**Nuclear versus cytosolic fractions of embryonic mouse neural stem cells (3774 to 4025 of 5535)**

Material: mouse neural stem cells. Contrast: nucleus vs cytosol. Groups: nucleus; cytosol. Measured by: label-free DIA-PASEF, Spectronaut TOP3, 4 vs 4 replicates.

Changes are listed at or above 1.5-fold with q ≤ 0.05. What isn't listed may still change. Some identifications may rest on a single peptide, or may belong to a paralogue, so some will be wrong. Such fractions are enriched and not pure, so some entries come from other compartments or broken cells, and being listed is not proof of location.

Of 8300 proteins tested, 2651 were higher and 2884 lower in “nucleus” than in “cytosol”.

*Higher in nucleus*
Gene	Description	Fold change	Replicates agreeing
Reep2	Receptor expression-enhancing protein 2	2.3x	4/4
Cbx3	Chromobox protein homolog 3	2.3x	4/4
Mtfr2	Mitochondrial fission regulator 2	2.3x	3/3
Atp6ap1	V-type proton ATPase subunit S1	2.3x	4/4
Fam171b	Protein FAM171B	2.3x	3/3
F2r	Proteinase-activated receptor 1	2.3x	3/3
Tmed9	Transmembrane emp24 domain-containing protein 9	2.3x	4/4
Cldnd1	Claudin domain-containing protein 1	2.3x	4/4
Zmpste24	CAAX prenyl protease 1 homolog	2.3x	4/4
Mms22l	Protein MMS22-like	2.3x	4/4
Tmem19	Transmembrane protein 19	2.3x	3/3
Pla2g12a	Group XIIA secretory phospholipase A2	2.3x	3/3
Fam210a	Protein FAM210A	2.3x	3/3
Ankle2	Ankyrin repeat and LEM domain-containing protein 2	2.3x	4/4
Pip5k1a	Phosphatidylinositol 4-phosphate 5-kinase type-1 alpha	2.3x	4/4
Med20	Mediator of RNA polymerase II transcription subunit 20	2.3x	4/4
Abhd13	Protein ABHD13	2.3x	4/4
Nradd	Death domain-containing membrane protein NRADD	2.3x	4/4
Cers6	Ceramide synthase 6	2.3x	4/4
Surf4	Surfeit locus protein 4	2.3x	4/4
Mbip	MAP3K12-binding inhibitory protein 1	2.3x	4/4
Rpusd4	Pseudouridylate synthase RPUSD4, mitochondrial	2.3x	4/4
Rb1	Retinoblastoma-associated protein	2.3x	4/4
Nat10	RNA cytidine acetyltransferase	2.3x	4/4
Ncam1	Neural cell adhesion molecule 1	2.3x	4/4
Slc16a1	Monocarboxylate transporter 1	2.3x	4/4
Ccdc117	Coiled-coil domain-containing protein 117	2.3x	2/2
Pdk3	[Pyruvate dehydrogenase (acetyl-transferring)] kinase isozyme 3, mitochondrial	2.3x	4/4
Mmp14	Matrix metalloproteinase-14	2.3x	4/4
Arf6	ADP-ribosylation factor 6	2.3x	4/4
Sirt7	NAD-dependent protein deacetylase sirtuin-7	2.3x	4/4
Spta1	Spectrin alpha chain, erythrocytic 1	2.3x	4/4
Lrp6	Low-density lipoprotein receptor-related protein 6	2.3x	4/4
Atp1b1	Sodium/potassium-transporting ATPase subunit beta-1	2.3x	4/4
Lama1	Laminin subunit alpha-1	2.3x	4/4
Zdhhc17	Palmitoyltransferase ZDHHC17	2.3x	4/4
Acvr1b	Activin receptor type-1B	2.3x	3/3
N4bp2l2	NEDD4-binding protein 2-like 2	2.3x	4/4
Wdr46	WD repeat-containing protein 46	2.3x	4/4
Sox11	Transcription factor SOX-11	2.3x	4/4
Carmil1	F-actin-uncapping protein LRRC16A	2.3x	4/4
Slc7a6	Y+L amino acid transporter 2	2.3x	4/4
Col15a1	Collagen alpha-1(XV) chain	2.3x	4/4
Fam111a	Serine protease FAM111A	2.3x	4/4
Pdia6	Protein disulfide-isomerase A6	2.3x	4/4
Hnrnpd	Heterogeneous nuclear ribonucleoprotein D0	2.3x	4/4
Gng7	Guanine nucleotide-binding protein G(I)/G(S)/G(O) subunit gamma-7	2.3x	4/4
Tmem167a	Protein kish-A	2.3x	4/4
Lrch4	Leucine-rich repeat and calponin homology domain-containing protein 4	2.3x	4/4
Astn1	Astrotactin-1	2.3x	4/4
Scnm1	Sodium channel modifier 1	2.3x	4/4
Erlec1	Endoplasmic reticulum lectin 1	2.3x	4/4
Letmd1	LETM1 domain-containing protein 1	2.3x	4/4
Tenm4	Teneurin-4	2.3x	4/4
Mtrex	Exosome RNA helicase MTR4	2.3x	4/4
Skt	Sickle tail protein	2.3x	4/4
Znf423	Zinc finger protein 423	2.3x	4/4
Slc44a1	Choline transporter-like protein 1	2.3x	4/4
Nlgn1	Neuroligin-1	2.3x	4/4
Med18	Mediator of RNA polymerase II transcription subunit 18	2.3x	4/4
Snrpd1	Small nuclear ribonucleoprotein Sm D1	2.3x	4/4
Usf2	Upstream stimulatory factor 2	2.3x	4/4
Haus2	HAUS augmin-like complex subunit 2	2.3x	4/4
Mrpl45	Large ribosomal subunit protein mL45	2.3x	4/4
Uqcr11	Cytochrome b-c1 complex subunit 10	2.3x	4/4
Xpr1	Solute carrier family 53 member 1	2.3x	4/4
Adgrl2	Adhesion G protein-coupled receptor L2	2.3x	4/4
Ndufb2	NADH dehydrogenase [ubiquinone] 1 beta subcomplex subunit 2, mitochondrial	2.3x	3/3
Ptprg	Receptor-type tyrosine-protein phosphatase gamma	2.3x	4/4
Sumf1	Formylglycine-generating enzyme	2.3x	4/4
Coa3	Cytochrome c oxidase assembly factor 3 homolog, mitochondrial	2.3x	4/4
Seh1l	Nucleoporin SEH1	2.3x	4/4
Nid2	Nidogen-2	2.3x	4/4
Smim7	Small integral membrane protein 7	2.3x	4/4
Mtif2	Translation initiation factor IF-2, mitochondrial	2.3x	4/4
Alg9	Alpha-1,2-mannosyltransferase ALG9	2.3x	4/4
P4ha1	Prolyl 4-hydroxylase subunit alpha-1	2.3x	4/4
Nifk	MKI67 FHA domain-interacting nucleolar phosphoprotein	2.3x	4/4
Xylt1	Xylosyltransferase 1	2.3x	4/4
Trub1	Pseudouridylate synthase TRUB1	2.3x	2/2
Stx5	Syntaxin-5	2.3x	4/4
Kat6a	Histone acetyltransferase KAT6A	2.3x	4/4
Slc39a10	Zinc transporter ZIP10	2.3x	4/4
Nop14	Nucleolar protein 14	2.3x	4/4
Leo1	RNA polymerase-associated protein LEO1	2.3x	4/4
Cd99	CD99 antigen	2.3x	4/4
Znf276	Zinc finger protein 276	2.3x	4/4
Krt19	Keratin, type I cytoskeletal 19	2.3x	4/4
Pik3c2a	Phosphatidylinositol 4-phosphate 3-kinase C2 domain-containing subunit alpha	2.3x	4/4
Mnd1	Meiotic nuclear division protein 1 homolog	2.3x	4/4
Slc30a1	Proton-coupled zinc antiporter SLC30A1	2.3x	4/4
Esco2	N-acetyltransferase ESCO2	2.3x	4/4
Cds2	Phosphatidate cytidylyltransferase 2	2.3x	4/4
Hgsnat	Heparan-alpha-glucosaminide N-acetyltransferase	2.3x	4/4
Lrp4	Low-density lipoprotein receptor-related protein 4	2.3x	4/4
Dhrs1	Dehydrogenase/reductase SDR family member 1	2.3x	4/4
Pcbp3	Poly(rC)-binding protein 3	2.3x	4/4
Plxnb1	Plexin-B1	2.3x	4/4
Selenos	Selenoprotein S	2.3x	4/4
Rab11fip5	Rab11 family-interacting protein 5	2.3x	4/4
Supt7l	STAGA complex 65 subunit gamma	2.3x	4/4
Pcdhga4	Protocadherin gamma-A4	2.3x	4/4
Adgrg1	Adhesion G-protein coupled receptor G1	2.3x	4/4
Itga2	Integrin alpha-2	2.3x	4/4
Slc25a46	Mitochondrial outer membrane protein SLC25A46	2.3x	3/3
Chmp2a	Charged multivesicular body protein 2a	2.3x	4/4
Itgav	Integrin alpha-V	2.2x	4/4
Rbm4	RNA-binding protein 4	2.2x	4/4
Arnt	Aryl hydrocarbon receptor nuclear translocator	2.2x	4/4
Fkbp9	Peptidyl-prolyl cis-trans isomerase FKBP9	2.2x	4/4
Dhx34	Probable ATP-dependent RNA helicase DHX34	2.2x	4/4
Kdelr1	ER lumen protein-retaining receptor 1	2.2x	4/4
Dhcr24	Delta(24)-sterol reductase	2.2x	4/4
Rab3d	Ras-related protein Rab-3D	2.2x	4/4
Slc25a15	Mitochondrial ornithine transporter 1	2.2x	4/4
Ssbp3	Single-stranded DNA-binding protein 3	2.2x	4/4
Ccdc174	Coiled-coil domain-containing protein 174	2.2x	4/4
Cyc1	Cytochrome c1, heme protein, mitochondrial	2.2x	4/4
Ccar2	Cell cycle and apoptosis regulator protein 2	2.2x	4/4
Grk6	G protein-coupled receptor kinase 6	2.2x	4/4
Tmem167b	Protein kish-B	2.2x	3/3
Atp6ap2	Renin receptor	2.2x	4/4
Cadm3	Cell adhesion molecule 3	2.2x	4/4
Pxdn	Peroxidasin homolog	2.2x	4/4
Dnajc3	DnaJ homolog subfamily C member 3	2.2x	4/4
Dock9	Dedicator of cytokinesis protein 9	2.2x	4/4

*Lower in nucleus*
Symbol	Name	Fold change	Replicates agreeing
Dennd5a	DENN domain-containing protein 5A	2.9x	4/4
Gpd1l	Glycerol-3-phosphate dehydrogenase 1-like protein	2.9x	4/4
Ikbkb	Inhibitor of nuclear factor kappa-B kinase subunit beta	2.9x	4/4
Gprasp3	G protein-coupled receptor associated sorting protein 3	2.9x	4/4
Mapk7	Mitogen-activated protein kinase 7	2.8x	4/4
Mtor	Serine/threonine-protein kinase mTOR	2.8x	4/4
Aggf1	Angiogenic factor with G patch and FHA domains 1	2.8x	4/4
Rhoa	Transforming protein RhoA	2.8x	4/4
Ppp2r1a	Serine/threonine-protein phosphatase 2A 65 kDa regulatory subunit A alpha isoform	2.8x	4/4
Gcc1	GRIP and coiled-coil domain-containing protein 1	2.8x	3/3
Unc45a	Protein unc-45 homolog A	2.8x	4/4
Twf2	Twinfilin-2	2.8x	4/4
Tgs1	Trimethylguanosine synthase	2.8x	4/4
Armc8	Armadillo repeat-containing protein 8	2.8x	4/4
Maco1	Macoilin	2.8x	4/4
Nck1	SH2/SH3 adapter protein Nck1	2.8x	4/4
Cep78	Centrosomal protein of 78 kDa	2.8x	4/4
Xrcc6	X-ray repair cross-complementing protein 6	2.8x	4/4
Mapre3	Microtubule-associated protein RP/EB family member 3	2.8x	4/4
Afg2a	ATPase family gene 2 protein homolog A	2.8x	4/4
Hap1	Huntingtin-associated protein 1	2.8x	3/3
Tubb2b	Tubulin beta-2B chain	2.8x	4/4
Eif1	Eukaryotic translation initiation factor 1	2.8x	4/4
Fam91a1	Protein FAM91A1	2.8x	4/4
Snap29	Synaptosomal-associated protein 29	2.8x	4/4
Zfyve16	Zinc finger FYVE domain-containing protein 16	2.8x	4/4
Mid1	E3 ubiquitin-protein ligase Midline-1	2.8x	4/4
Chchd2	Coiled-coil-helix-coiled-coil-helix domain-containing protein 2	2.8x	4/4
Nktr	NK-tumor recognition protein	2.8x	4/4
Tex9	Testis-expressed protein 9	2.8x	4/4
Vps25	Vacuolar protein-sorting-associated protein 25	2.8x	4/4
Fkbpl	FK506-binding protein-like	2.8x	3/3
Arrb1	Beta-arrestin-1	2.8x	4/4
Mapk9	Mitogen-activated protein kinase 9	2.8x	4/4
Snx15	Sorting nexin-15	2.8x	2/2
Iscu	Iron-sulfur cluster assembly enzyme ISCU	2.8x	3/3
Mettl6	tRNA N(3)-cytidine methyltransferase METTL6	2.8x	4/4
Anapc11	Anaphase-promoting complex subunit 11	2.8x	4/4
Rbms2	RNA-binding motif, single-stranded-interacting protein 2	2.8x	4/4
Washc4	WASH complex subunit 4	2.8x	4/4
Gca	Grancalcin	2.8x	3/3
Rps13	Small ribosomal subunit protein uS15	2.8x	4/4
Eif2s2	Eukaryotic translation initiation factor 2 subunit 2	2.8x	4/4
Znf436	Zinc finger protein 436	2.8x	4/4
Gpalpp1	GPALPP motifs-containing protein 1	2.8x	4/4
Ap3b1	AP-3 complex subunit beta-1	2.8x	4/4
Wdr12	Ribosome biogenesis protein WDR12	2.8x	4/4
Stk38l	Serine/threonine-protein kinase 38-like	2.8x	2/2
Enah	Protein enabled homolog	2.8x	4/4
Rictor	Rapamycin-insensitive companion of mTOR	2.7x	4/4
Fbxl16	F-box/LRR-repeat protein 16	2.7x	2/2
Ctc1	CST complex subunit CTC1	2.7x	4/4
Prkab1	5'-AMP-activated protein kinase subunit beta-1	2.7x	4/4
Washc2	WASH complex subunit 2	2.7x	4/4
Cog8	Conserved oligomeric Golgi complex subunit 8	2.7x	3/3
Knstrn	Small kinetochore-associated protein	2.7x	4/4
Mdk	Midkine	2.7x	4/4
Pank1	Pantothenate kinase 1	2.7x	4/4
Tollip	Toll-interacting protein	2.7x	4/4
Acta1	Actin, alpha skeletal muscle	2.7x	4/4
Igf2bp1	Insulin-like growth factor 2 mRNA-binding protein 1	2.7x	4/4
Gnl2	Nucleolar GTP-binding protein 2	2.7x	4/4
Zswim8	Zinc finger SWIM domain-containing protein 8	2.7x	4/4
Capza1	F-actin-capping protein subunit alpha-1	2.7x	4/4
Mlst8	Target of rapamycin complex subunit LST8	2.7x	4/4
Stau2	Double-stranded RNA-binding protein Staufen homolog 2	2.7x	4/4
Vps33a	Vacuolar protein sorting-associated protein 33A	2.7x	4/4
Ap4s1	AP-4 complex subunit sigma-1	2.7x	4/4
Rnf25	E3 ubiquitin-protein ligase RNF25	2.7x	4/4
Ubap1	Ubiquitin-associated protein 1	2.7x	4/4
Map1lc3b	Microtubule-associated protein 1 light chain 3 beta	2.7x	4/4
Ltn1	E3 ubiquitin-protein ligase listerin	2.7x	4/4
Eif1ax	Eukaryotic translation initiation factor 1A, X-chromosomal	2.7x	4/4
Rmi2	RecQ-mediated genome instability protein 2	2.7x	4/4
Peg3	Paternally-expressed gene 3 protein	2.7x	3/3
Trappc2	Trafficking protein particle complex subunit 2	2.7x	4/4
Tcaf1	TRPM8 channel-associated factor 1	2.7x	4/4
Nynrin	Protein NYNRIN	2.7x	3/3
RTRAF	RNA transcription, translation and transport factor protein	2.7x	4/4
Mad2l1	Mitotic spindle assembly checkpoint protein MAD2A	2.7x	4/4
Gas2l3	GAS2-like protein 3	2.7x	2/2
Mettl21A	Protein N-lysine methyltransferase METTL21A	2.7x	3/3
Pip4k2b	Phosphatidylinositol 5-phosphate 4-kinase type-2 beta	2.7x	4/4
Nln	Neurolysin, mitochondrial	2.7x	4/4
Tsen15	tRNA-splicing endonuclease subunit Sen15	2.7x	4/4
Tspan31	Tetraspanin-31	2.7x	3/3
Tsc1	Hamartin	2.7x	4/4
Ddhd2	Triacylglycerol hydrolase DDHD2	2.7x	2/2
Cramp1	Protein cramped-like	2.7x	4/4
Mycbp	c-Myc-binding protein	2.7x	4/4
Upf2	Regulator of nonsense transcripts 2	2.7x	4/4
Ube2d2	Ubiquitin-conjugating enzyme E2 D2	2.7x	4/4
Prkag1	5'-AMP-activated protein kinase subunit gamma-1	2.7x	4/4
Fmr1	Fragile X messenger ribonucleoprotein 1	2.7x	4/4
Cep97	Centrosomal protein of 97 kDa	2.7x	4/4
Xrn1	5'-3' exoribonuclease 1	2.7x	4/4
Ap3m1	AP-3 complex subunit mu-1	2.7x	4/4
Rspo1	R-spondin-1	2.7x	2/2
Ift27	Intraflagellar transport protein 27 homolog	2.7x	4/4
Lamtor5	Ragulator complex protein LAMTOR5	2.7x	3/3
Hmgb1	High mobility group protein B1	2.7x	4/4
Klc2	Kinesin light chain 2	2.7x	4/4
Tipin	TIMELESS-interacting protein	2.7x	4/4
Tsen34	tRNA-splicing endonuclease subunit Sen34	2.7x	4/4
Mob4	MOB-like protein phocein	2.7x	4/4
Talpid3	Protein TALPID3	2.7x	4/4
Smcr8	Guanine nucleotide exchange protein SMCR8	2.7x	4/4
Katnip	Katanin-interacting protein	2.6x	4/4
Clasp2	CLIP-associating protein 2	2.6x	4/4
Wdr44	WD repeat-containing protein 44	2.6x	3/3
Adam22	Disintegrin and metalloproteinase domain-containing protein 22	2.6x	3/3
Gtf2f2	General transcription factor IIF subunit 2	2.6x	4/4
Rad51	DNA repair protein RAD51 homolog 1	2.6x	4/4
Ubxn6	UBX domain-containing protein 6	2.6x	4/4
Washc1	WASH complex subunit 1	2.6x	4/4
Znf622	Cytoplasmic 60S subunit biogenesis factor ZNF622	2.6x	4/4
Kyat1	Kynurenine--oxoglutarate transaminase 1	2.6x	2/2
Sec23a	Protein transport protein Sec23A	2.6x	4/4
Ranbp17	Ran-binding protein 17	2.6x	2/2
Necap1	Adaptin ear-binding coat-associated protein 1	2.6x	4/4
Ncdn	Neurochondrin	2.6x	4/4
Ston1	Stonin-1	2.6x	2/2
Map4	Microtubule-associated protein 4	2.6x	4/4
Stn1	CST complex subunit STN1	2.6x	4/4
Stk38	Serine/threonine-protein kinase 38	2.6x	4/4
Tubb6	Tubulin beta-6 chain	2.6x	4/4